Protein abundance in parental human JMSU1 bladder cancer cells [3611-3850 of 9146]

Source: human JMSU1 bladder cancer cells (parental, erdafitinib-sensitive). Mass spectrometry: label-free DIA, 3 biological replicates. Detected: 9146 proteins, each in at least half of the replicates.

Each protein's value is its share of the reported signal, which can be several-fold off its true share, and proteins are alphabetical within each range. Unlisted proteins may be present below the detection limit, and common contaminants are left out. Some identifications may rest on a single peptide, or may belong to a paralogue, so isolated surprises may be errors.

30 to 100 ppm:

| gene name | description |
| --- | --- |
| AACS | Acetoacetyl-CoA synthetase |
| ACAP2 | Arf-GAP with coiled-coil, ANK repeat and PH domain-containing protein 2 |
| ACP1 | Low molecular weight phosphotyrosine protein phosphatase |
| ADD2 | Beta-adducin |
| AGL | Glycogen debranching enzyme |
| AK6 | Adenylate kinase isoenzyme 6 |
| AKR1A1 | Aldo-keto reductase family 1 member A1 |
| ALDH1A2 | Retinal dehydrogenase 2 |
| ALDH5A1 | Succinate-semialdehyde dehydrogenase, mitochondrial |
| ALDH6A1 | Methylmalonate-semialdehyde/malonate-semialdehyde dehydrogenase [acylating], mitochondrial |
| ALG3 | Dol-P-Man:Man(5)GlcNAc(2)-PP-Dol alpha-1,3-mannosyltransferase |
| ALKBH8 | tRNA (carboxymethyluridine(34)-5-O)-methyltransferase ALKBH8 |
| ANKRD26 | Ankyrin repeat domain-containing protein 26 |
| AP2M1 | AP-2 complex subunit mu |
| AREL1 | Apoptosis-resistant E3 ubiquitin protein ligase 1 |
| ARHGEF1 | Rho guanine nucleotide exchange factor 1 |
| ARID1B | AT-rich interactive domain-containing protein 1B |
| ATP13A1 | Endoplasmic reticulum transmembrane helix translocase |
| ATP6V1C1 | V-type proton ATPase subunit C 1 |
| BCKDK | Branched-chain alpha-ketoacid dehydrogenase kinase |
| BPHL | Serine hydrolase BPHL |
| BROX | BRO1 domain-containing protein BROX |
| BSCL2 | Seipin |
| C19orf47 | Uncharacterized protein C19orf47 |
| CAPNS1 | Calpain small subunit 1 |
| CAT | Catalase |
| CBS | Cystathionine beta-synthase |
| CCDC12 | Coiled-coil domain-containing protein 12 |
| CCDC172 | Coiled-coil domain-containing protein 172 |
| CCDC9 | Coiled-coil domain-containing protein 9 |
| CD9 | CD9 antigen |
| CDC37L1 | Hsp90 co-chaperone Cdc37-like 1 |
| CENATAC | Centrosomal AT-AC splicing factor |
| CFAP418 | Cilia- and flagella-associated protein 418 |
| CHAF1B | Chromatin assembly factor 1 subunit B |
| CHMP5 | Charged multivesicular body protein 5 |
| CHN1 | N-chimaerin |
| CHPF | Chondroitin sulfate synthase 2 |
| CLK3 | Dual specificity protein kinase CLK3 |
| CLNS1A | Methylosome subunit pICln |
| CNRIP1 | CB1 cannabinoid receptor-interacting protein 1 |
| COG3 | Conserved oligomeric Golgi complex subunit 3 |
| COL4A2 | Collagen alpha-2(IV) chain |
| COX4I1 | Cytochrome c oxidase subunit 4 isoform 1, mitochondrial |
| CPEB4 | Cytoplasmic polyadenylation element-binding protein 4 |
| CRK | Adapter molecule crk |
| CRY1 | Cryptochrome-1 |
| CST3 | Cystatin-C |
| CUX1 | Homeobox protein cut-like 1 |
| DGKZ | Diacylglycerol kinase zeta |
| DHX15 | ATP-dependent RNA helicase DHX15 |
| DLAT | Dihydrolipoyllysine-residue acetyltransferase component of pyruvate dehydrogenase complex, mitochondrial |
| DTX2 | Probable E3 ubiquitin-protein ligase DTX2 |
| ENTPD4 | Ectonucleoside triphosphate diphosphohydrolase 4 |
| ETFB | Electron transfer flavoprotein subunit beta |
| F11R | Junctional adhesion molecule A |
| FAM241B | Protein FAM241B |
| FECH | Ferrochelatase, mitochondrial |
| FLOT1 | Flotillin-1 |
| FMN2 | Formin-2 |
| FNBP1L | Formin-binding protein 1-like |
| FNTB | Protein farnesyltransferase subunit beta |
| FRYL | Protein furry homolog-like |
| GCSH | Glycine cleavage system H protein, mitochondrial |
| GGCT | Gamma-glutamylcyclotransferase |
| GIGYF1 | GRB10-interacting GYF protein 1 |
| GMPPA | Mannose-1-phosphate guanylyltransferase regulatory subunit alpha |
| GMPPB | Mannose-1-phosphate guanylyltransferase catalytic subunit beta |
| GNB4 | Guanine nucleotide-binding protein subunit beta-4 |
| GPN1 | GPN-loop GTPase 1 |
| GPRC5A | Retinoic acid-induced protein 3 |
| GPRIN1 | G protein-regulated inducer of neurite outgrowth 1 |
| GRPEL2 | GrpE protein homolog 2, mitochondrial |
| GSKIP | GSK3B-interacting protein |
| GSN | Gelsolin |
| GTF2IRD1 | General transcription factor II-I repeat domain-containing protein 1 |
| GUSB | Beta-glucuronidase |
| GXYLT1 | Glucoside xylosyltransferase 1 |
| HDHD3 | Haloacid dehalogenase-like hydrolase domain-containing protein 3 |
| HDHD5 | Haloacid dehalogenase-like hydrolase domain-containing 5 |
| HMCES | Abasic site processing protein HMCES |
| HOOK2 | Protein Hook homolog 2 |
| HYAL2 | Hyaluronidase-2 |
| IFRD1 | Interferon-related developmental regulator 1 |
| IFT52 | Intraflagellar transport protein 52 homolog |
| IFT81 | Intraflagellar transport protein 81 homolog |
| IK | Protein Red |
| IMPDH1 | Inosine-5'-monophosphate dehydrogenase 1 |
| INPP5B | Type II inositol 1,4,5-trisphosphate 5-phosphatase |
| INPP5K | Inositol polyphosphate 5-phosphatase K |
| INTS3 | Integrator complex subunit 3 |
| IP6K1 | Inositol hexakisphosphate kinase 1 |
| IPO11 | Importin-11 |
| IQCB1 | IQ calmodulin-binding motif-containing protein 1 |
| ISCA2 | Iron-sulfur cluster assembly 2 homolog, mitochondrial |
| ITM2B | Integral membrane protein 2B |
| JARID2 | Protein Jumonji |
| KATNB1 | Katanin p80 WD40 repeat-containing subunit B1 |
| KCTD3 | BTB/POZ domain-containing protein KCTD3 |
| KIAA0513 | Uncharacterized protein KIAA0513 |
| LARP7 | La-related protein 7 |
| LEMD3 | Inner nuclear membrane protein Man1 |
| LMAN2L | VIP36-like protein |
| LMTK2 | Serine/threonine-protein kinase LMTK2 |
| LPCAT4 | Lysophospholipid acyltransferase LPCAT4 |
| LSS | Lanosterol synthase |
| LYSMD3 | LysM and putative peptidoglycan-binding domain-containing protein 3 |
| MAGI3 | Membrane-associated guanylate kinase, WW and PDZ domain-containing protein 3 |
| MAN1A2 | Mannosyl-oligosaccharide 1,2-alpha-mannosidase IB |
| MAP7D1 | MAP7 domain-containing protein 1 |
| MAP7D3 | MAP7 domain-containing protein 3 |
| MED15 | Mediator of RNA polymerase II transcription subunit 15 |
| MED23 | Mediator of RNA polymerase II transcription subunit 23 |
| MINDY3 | Ubiquitin carboxyl-terminal hydrolase MINDY-3 |
| MLKL | Mixed lineage kinase domain-like protein |
| MORC3 | MORC family CW-type zinc finger protein 3 |
| MRPL15 | Large ribosomal subunit protein uL15m |
| MRPS2 | Small ribosomal subunit protein uS2m |
| NAGK | N-acetyl-D-glucosamine kinase |
| NCBP3 | Nuclear cap-binding protein subunit 3 |
| NDUFAB1 | Acyl carrier protein, mitochondrial |
| NHLRC3 | NHL repeat-containing protein 3 |
| NHS | Actin remodeling regulator NHS |
| NHSL3 | NHS-like protein 3 |
| NIT2 | Omega-amidase NIT2 |
| NKTR | NK-tumor recognition protein |
| NMD3 | 60S ribosomal export protein NMD3 |
| NOL10 | Nucleolar protein 10 |
| NOSIP | Nitric oxide synthase-interacting protein |
| NPTN | Neuroplastin |
| NTAN1 | Protein N-terminal asparagine amidohydrolase |
| NUP62 | Nuclear pore glycoprotein p62 |
| OPHN1 | Oligophrenin-1 |
| PALM3 | Paralemmin-3 |
| PBDC1 | Protein PBDC1 |
| PBX2 | Pre-B-cell leukemia transcription factor 2 |
| PCID2 | PCI domain-containing protein 2 |
| PDAP1 | 28 kDa heat- and acid-stable phosphoprotein |
| PDCL | Phosducin-like protein |
| PFDN4 | Prefoldin subunit 4 |
| PHF13 | PHD finger protein 13 |
| PIK3R2 | Phosphatidylinositol 3-kinase regulatory subunit beta |
| PLA2G4A | Cytosolic phospholipase A2 |
| PLEKHA4 | Pleckstrin homology domain-containing family A member 4 |
| PLOD3 | Multifunctional procollagen lysine hydroxylase and glycosyltransferase LH3 |
| POLR1B | DNA-directed RNA polymerase I subunit RPA2 |
| POLR1C | DNA-directed RNA polymerases I and III subunit RPAC1 |
| POLR3C | DNA-directed RNA polymerase III subunit RPC3 |
| POLR3E | DNA-directed RNA polymerase III subunit RPC5 |
| PPIL4 | Peptidyl-prolyl cis-trans isomerase-like 4 |
| PPM1A | Protein phosphatase 1A |
| PPP6R1 | Serine/threonine-protein phosphatase 6 regulatory subunit 1 |
| PRCC | Proline-rich protein PRCC |
| PRR3 | Proline-rich protein 3 |
| PSIP1 | PC4 and SFRS1-interacting protein |
| PSMA1 | Proteasome subunit alpha type-1 |
| PTPRD | Receptor-type tyrosine-protein phosphatase delta |
| PTPRK | Receptor-type tyrosine-protein phosphatase kappa |
| RAB31 | Ras-related protein Rab-31 |
| RABGGTB | Geranylgeranyl transferase type-2 subunit beta |
| RANBP9 | Ran-binding protein 9 |
| RASA1 | Ras GTPase-activating protein 1 |
| RBMS2 | RNA-binding motif, single-stranded-interacting protein 2 |
| RCC1L | RCC1-like G exchanging factor-like protein |
| RGS3 | Regulator of G-protein signaling 3 |
| RNASEH2C | Ribonuclease H2 subunit C |
| RPL35A | Large ribosomal subunit protein eL33 |
| RPS6KA1 | Ribosomal protein S6 kinase alpha-1 |
| RSL1D1 | Ribosomal L1 domain-containing protein 1 |
| SAMD4B | Protein Smaug homolog 2 |
| SCARB1 | Scavenger receptor class B member 1 |
| SEMA3C | Semaphorin-3C |
| SGMS1 | Phosphatidylcholine:ceramide cholinephosphotransferase 1 |
| SGTB | Small glutamine-rich tetratricopeptide repeat-containing protein beta |
| SH3GLB1 | Endophilin-B1 |
| SH3KBP1 | SH3 domain-containing kinase-binding protein 1 |
| SKI | Ski oncogene |
| SLC25A12 | Electrogenic aspartate/glutamate antiporter SLC25A12, mitochondrial |
| SLC5A6 | Sodium-dependent multivitamin transporter |
| SMTN | Smoothelin |
| SNAP29 | Synaptosomal-associated protein 29 |
| SNX18 | Sorting nexin-18 |
| SPAG7 | Sperm-associated antigen 7 |
| SPC25 | Kinetochore protein Spc25 |
| SQLE | Squalene monooxygenase |
| SRFBP1 | Serum response factor-binding protein 1 |
| SSBP1 | Single-stranded DNA-binding protein, mitochondrial |
| STARD13 | StAR-related lipid transfer protein 13 |
| STAU2 | Double-stranded RNA-binding protein Staufen homolog 2 |
| STK38 | Serine/threonine-protein kinase 38 |
| STT3B | Dolichyl-diphosphooligosaccharide--protein glycosyltransferase subunit STT3B |
| STX5 | Syntaxin-5 |
| SUFU | Suppressor of fused homolog |
| SUN1 | SUN domain-containing protein 1 |
| SYT10 | Synaptotagmin-10 |
| TAOK3 | Serine/threonine-protein kinase TAO3 |
| TBC1D7 | TBC1 domain family member 7 |
| TBCK | TBC domain-containing protein kinase-like protein |
| TCEA1 | Transcription elongation factor A protein 1 |
| TCEAL9 | Transcription elongation factor A protein-like 9 |
| TELO2 | Telomere length regulation protein TEL2 homolog |
| TGS1 | Trimethylguanosine synthase |
| TIMM8A | Mitochondrial import inner membrane translocase subunit Tim8 A |
| TM4SF1 | Transmembrane 4 L6 family member 1 |
| TMEM101 | Transmembrane protein 101 |
| TMEM127 | Transmembrane protein 127 |
| TMEM209 | Transmembrane protein 209 |
| TMEM70 | Transmembrane protein 70, mitochondrial |
| TNFAIP2 | Tumor necrosis factor alpha-induced protein 2 |
| TOR4A | Torsin-4A |
| TRIM39 | E3 ubiquitin-protein ligase TRIM39 |
| TRIM5 | Tripartite motif-containing protein 5 |
| TRPS1 | Zinc finger transcription factor Trps1 |
| TTC13 | Tetratricopeptide repeat protein 13 |
| TTC27 | Tetratricopeptide repeat protein 27 |
| TTC8 | Tetratricopeptide repeat protein 8 |
| TTLL12 | Tubulin--tyrosine ligase-like protein 12 |
| TUBB2B | Tubulin beta-2B chain |
| UBAP2L | Ubiquitin-associated protein 2-like |
| UBL7 | Ubiquitin-like protein 7 |
| UBR2 | E3 ubiquitin-protein ligase UBR2 |
| UGDH | UDP-glucose 6-dehydrogenase |
| URB1 | Nucleolar pre-ribosomal-associated protein 1 |
| USP28 | Ubiquitin carboxyl-terminal hydrolase 28 |
| UTP14A | U3 small nucleolar RNA-associated protein 14 homolog A |
| VAMP8 | Vesicle-associated membrane protein 8 |
| VBP1 | Prefoldin subunit 3 |
| VCF1 | Protein VCF1 |
| VTI1A | Vesicle transport through interaction with t-SNAREs homolog 1A |
| WDR13 | WD repeat-containing protein 13 |
| WDR33 | pre-mRNA 3' end processing protein WDR33 |
| WDR77 | Methylosome protein WDR77 |
| WDR82 | WD repeat-containing protein 82 |
| WHR1 | Winged helix repair factor 1 |
| WIPF2 | WAS/WASL-interacting protein family member 2 |
| ZBTB40 | Zinc finger and BTB domain-containing protein 40 |
| ZC3H4 | Zinc finger CCCH domain-containing protein 4 |
| ZMYM6 | Zinc finger MYM-type protein 6 |
| ZNF384 | Zinc finger protein 384 |
| ZNRD2 | Protein ZNRD2 |